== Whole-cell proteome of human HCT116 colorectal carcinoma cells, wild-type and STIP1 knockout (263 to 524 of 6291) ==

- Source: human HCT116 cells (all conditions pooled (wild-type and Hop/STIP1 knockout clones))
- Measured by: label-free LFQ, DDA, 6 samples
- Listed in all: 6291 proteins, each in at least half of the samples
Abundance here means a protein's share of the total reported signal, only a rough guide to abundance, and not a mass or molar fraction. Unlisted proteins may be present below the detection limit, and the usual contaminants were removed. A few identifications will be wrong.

- MCM3 [P25205] [0.074%]
- DNAJA1 [P31689] [0.074%]
- RPS27A [P62979] [0.074%]
- RPL23A [P62750] [0.074%]
- RANGAP1 [P46060] [0.074%]
- RPS18 [P62269] [0.073%]
- GLO1 [Q04760] [0.072%]
- RCC1 [P18754] [0.072%]
- HINT1 [P49773] [0.072%]
- DLD [P09622] [0.072%]
- RPS8 [P62241] [0.072%]
- IARS1 [P41252] [0.072%]
- FUBP1 [Q96AE4] [0.072%]
- GDI2 [P50395] [0.072%]
- IMMT [Q16891] [0.072%]
- ASNS [P08243] [0.072%]
- YARS1 [P54577] [0.071%]
- PFKP [Q01813] [0.071%]
- ACAT1 [P24752] [0.071%]
- LTA4H [P09960] [0.071%]
- MTAP [Q13126] [0.071%]
- SUPT16H [Q9Y5B9] [0.071%]
- KIF5B [P33176] [0.071%]
- PTGES3 [Q15185] [0.07%]
- TFRC [P02786] [0.07%]
- RPL15 [P61313] [0.07%]
- CAPRIN1 [Q14444] [0.07%]
- VDAC2 [P45880] [0.07%]
- JUP [P14923] [0.07%]
- SERBP1 [Q8NC51] [0.069%]
- RPL9 [P32969] [0.069%]
- GOT2 [P00505] [0.069%]
- RPL8 [P62917] [0.069%]
- XPO1 [O14980] [0.069%]
- FKBP4 [Q02790] [0.068%]
- MCM5 [P33992] [0.068%]
- PSMC4 [P43686] [0.067%]
- GRSF1 [Q12849] [0.067%]
- PHB2 [Q99623] [0.067%]
- CYB5B [O43169] [0.067%]
- OAT [P04181] [0.067%]
- MCM7 [P33993] [0.066%]
- ALDH18A1 [P54886] [0.066%]
- RPL10 [P27635] [0.066%]
- SF3A1 [Q15459] [0.065%]
- RRBP1 [Q9P2E9] [0.065%]
- AK2 [P54819] [0.065%]
- CTNND1 [O60716] [0.065%]
- SERPINH1 [P50454] [0.065%]
- HSPA6 [P17066] [0.065%]
- GOT1 [P17174] [0.065%]
- EIF4A3 [P38919] [0.064%]
- ABHD10 [Q9NUJ1] [0.064%]
- GARS1 [P41250] [0.063%]
- DSP [P15924] [0.063%]
- SRSF3 [P84103] [0.063%]
- SRRM2 [Q9UQ35] [0.063%]
- TUBB2A [Q13885] [0.063%]
- CPNE3 [O75131] [0.063%]
- NOP58 [Q9Y2X3] [0.063%]
- UQCRC2 [P22695] [0.062%]
- COPA [P53621] [0.062%]
- RPS13 [P62277] [0.062%]
- ELAVL1 [Q15717] [0.062%]
- ATP2A2 [P16615] [0.062%]
- H2AZ2/H2AZ1 [Q71UI9] [0.062%]
- HP1BP3 [Q5SSJ5] [0.062%]
- MCM2 [P49736] [0.062%]
- MACROH2A1 [O75367] [0.061%]
- RPL23 [P62829] [0.061%]
- DHX15 [O43143] [0.06%]
- RUVBL1 [Q9Y265] [0.06%]
- CHD4 [Q14839] [0.06%]
- PEBP1 [P30086] [0.06%]
- LONP1 [P36776] [0.059%]
- UBE2L3/UBE2L5 [P68036] [0.059%]
- CKAP4 [Q07065] [0.059%]
- NAP1L1 [P55209] [0.059%]
- ILF2 [Q12905] [0.059%]
- PRKCSH [P14314] [0.059%]
- OLA1 [Q9NTK5] [0.059%]
- SSRP1 [Q08945] [0.059%]
- PDCD6IP [Q8WUM4] [0.058%]
- PPP1CA [P62136] [0.058%]
- SF3B3 [Q15393] [0.058%]
- DDX1 [Q92499] [0.058%]
- NOP56 [O00567] [0.058%]
- ARHGDIA [P52565] [0.057%]
- HNRNPR [O43390] [0.057%]
- STRAP [Q9Y3F4] [0.057%]
- NPM3 [O75607] [0.057%]
- MCM6 [Q14566] [0.056%]
- H2BC14/H2BC15/H2BC9/… [Q99879] [0.056%]
- H1-2 [P16403] [0.056%]
- UBE2N [P61088] [0.056%]
- EIF3D [O15371] [0.056%]
- PSMD1 [Q99460] [0.056%]
- LARS1 [Q9P2J5] [0.056%]
- ANP32A [P39687] [0.055%]
- U2AF1 [Q01081] [0.055%]
- RPL27A [P46776] [0.055%]
- TMSB10 [P63313] [0.055%]
- CTNNB1 [P35222] [0.055%]
- ERH [P84090] [0.055%]
- PYGL [P06737] [0.055%]
- NOLC1 [Q14978] [0.054%]
- HDLBP [Q00341] [0.054%]
- MDH1 [P40925] [0.054%]
- WDR1 [O75083] [0.054%]
- RARS1 [P54136] [0.054%]
- DDB1 [Q16531] [0.054%]
- PSMC1 [P62191] [0.054%]
- SRSF1 [Q07955] [0.054%]
- FSCN1 [Q16658] [0.054%]
- EIF2S3/EIF2S3B [P41091] [0.053%]
- FBL [P22087] [0.053%]
- DSG2 [Q14126] [0.053%]
- ATP5PO [P48047] [0.053%]
- SFXN1 [Q9H9B4] [0.053%]
- PSAT1 [Q9Y617] [0.053%]
- YBX3 [P16989] [0.053%]
- U2AF2 [P26368] [0.053%]
- EIF3B [P55884] [0.053%]
- RPL24 [P83731] [0.052%]
- FEN1 [P39748] [0.052%]
- PRPF19 [Q9UMS4] [0.052%]
- HADHA [P40939] [0.051%]
- NAT10 [Q9H0A0] [0.051%]
- ATP5PD [O75947] [0.051%]
- DBN1 [Q16643] [0.051%]
- RPS20 [P60866] [0.051%]
- B4DLN1 Mitochondrial dicarboxylate carrier [0.051%]
- TRIM25 [Q14258] [0.051%]
- TRIM72 [Q6ZMU5] [0.051%]
- YWHAB [P31946] [0.051%]
- GMPS [P49915] [0.051%]
- RPS11 [P62280] [0.051%]
- FH [P07954] [0.051%]
- EIF2S1 [P05198] [0.05%]
- PSMC3 [R4GNH3] [0.05%]
- CAPNS1 [P04632] [0.05%]
- EIF3F [O00303] [0.049%]
- RPS21 [P63220] [0.049%]
- RAB1B [Q9H0U4] [0.049%]
- AHSA1 [O95433] [0.049%]
- LAP3 [P28838] [0.049%]
- ACTR3 [P61158] [0.049%]
- ANP32B [Q92688] [0.048%]
- NAP1L4 [Q99733] [0.048%]
- PRDX5 [P30044] [0.048%]
- SSB [P05455] [0.048%]
- CAPZB [B1AK87] [0.048%]
- QARS1 [P47897] [0.048%]
- MSN [P26038] [0.048%]
- RSL1D1 [O76021] [0.048%]
- ABCE1 [P61221] [0.048%]
- SEPTIN9 [Q9UHD8] [0.048%]
- YWHAG [P61981] [0.048%]
- MTHFD2 [P13995] [0.047%]
- GLG1 [Q92896] [0.047%]
- CCAR2 [Q8N163] [0.047%]
- PUF60 [Q9UHX1] [0.047%]
- RBM3 [P98179] [0.047%]
- ERP29 [P30040] [0.047%]
- EIF3L [Q9Y262] [0.047%]
- SF3A3 [Q12874] [0.046%]
- RPS14 [P62263] [0.046%]
- IARS2 [Q9NSE4] [0.046%]
- RPS25 [P62851] [0.046%]
- SLC25A3 [Q00325] [0.046%]
- HSD17B4 [P51659] [0.046%]
- PYCR1 [P32322] [0.045%]
- ADAR [P55265] [0.045%]
- RPL26 [P61254] [0.045%]
- RPL22L1 [Q6P5R6] [0.045%]
- DDX17 [Q92841] [0.045%]
- PSMC2 [P35998] [0.045%]
- PDCD11 [Q14690] [0.045%]
- CACYBP [Q9HB71] [0.045%]
- ESD [P10768] [0.045%]
- RPS6 [P62753] [0.044%]
- RHOA [P61586] [0.044%]
- CAPZA1 [P52907] [0.044%]
- COPG1 [Q9Y678] [0.044%]
- COPB1 [P53618] [0.044%]
- CBX3 [Q13185] [0.044%]
- TPT1 [P13693] [0.044%]
- VAPA [Q9P0L0] [0.044%]
- SEPTIN2 [Q15019] [0.044%]
- RPL19 [P84098] [0.044%]
- RBMX [P38159] [0.044%]
- ISYNA1 [Q9NPH2] [0.044%]
- GSR [P00390] [0.044%]
- TPD52L2 [O43399] [0.044%]
- MIF [P14174] [0.043%]
- DDOST [P39656] [0.043%]
- SNRPD2 [P62316] [0.043%]
- XRN2 [Q9H0D6] [0.043%]
- METAP1 [P53582] [0.043%]
- AIMP1 [Q12904] [0.043%]
- PSMA5 [P28066] [0.043%]
- G6PD [P11413] [0.043%]
- CYB5R3 [P00387] [0.043%]
- GLUD1/GLUD2 [P00367] [0.043%]
- DHX30 [Q7L2E3] [0.043%]
- CHORDC1 [Q9UHD1] [0.043%]
- CD44 [P16070] [0.043%]
- MARS1 [P56192] [0.043%]
- NAMPT [P43490] [0.043%]
- TARS1 [P26639] [0.042%]
- UBE2D3/UBE2D2 [P61077] [0.042%]
- SLC25A5 [P05141] [0.042%]
- HNRNPAB [Q99729] [0.042%]
- KARS1 [Q15046] [0.042%]
- SRSF7 [Q16629] [0.042%]
- EIF5B [O60841] [0.042%]
- PSMC6 [P62333] [0.042%]
- PPM1G [O15355] [0.042%]
- TOMM70 [O94826] [0.042%]
- YWHAH [Q04917] [0.041%]
- CDC37 [Q16543] [0.041%]
- DNMT1 [P26358] [0.041%]
- TTLL12 [Q14166] [0.041%]
- MT-CO2 [P00403] [0.041%]
- DDX18 [Q9NVP1] [0.041%]
- CYC1 [P08574] [0.041%]
- EIF3E [P60228] [0.041%]
- DNAJC8 [O75937] [0.041%]
- RPL14 [P50914] [0.04%]
- WARS1 [P23381] [0.04%]
- PSME1 [Q06323] [0.04%]
- BAG2 [O95816] [0.04%]
- SUGT1 [Q9Y2Z0] [0.04%]
- MAPRE1 [Q15691] [0.04%]
- SAFB [Q15424] [0.04%]
- MAT2A [P31153] [0.04%]
- SDHA [P31040] [0.04%]
- RPS9 [P46781] [0.04%]
- USO1 [O60763] [0.04%]
- PSMD11 [O00231] [0.04%]
- SNU13 [P55769] [0.04%]
- RPN2 [P04844] [0.039%]
- ARF1/ARF3 [P84077] [0.039%]
- HDGF [P51858] [0.039%]
- LETM1 [O95202] [0.039%]
- NARS1 [O43776] [0.039%]
- ITPRID2 [P28290] [0.039%]
- UBE2I [P63279] [0.039%]
- YBX1 [P67809] [0.039%]
- TAGLN2 [P37802] [0.039%]
- EIF3I [Q13347] [0.039%]
- CDC42 [P60953] [0.038%]
- TBCA [O75347] [0.038%]
- SMARCA5 [O60264] [0.038%]
- PRDX4 [Q13162] [0.038%]
- RAB7A [P51149] [0.038%]
- SUSD2 [Q9UGT4] [0.038%]
- KTN1 [Q86UP2] [0.038%]
- CALU [O43852] [0.038%]
- THRAP3 [Q9Y2W1] [0.038%]
- HADHB [P55084] [0.037%]
- HSD17B10 [Q99714] [0.037%]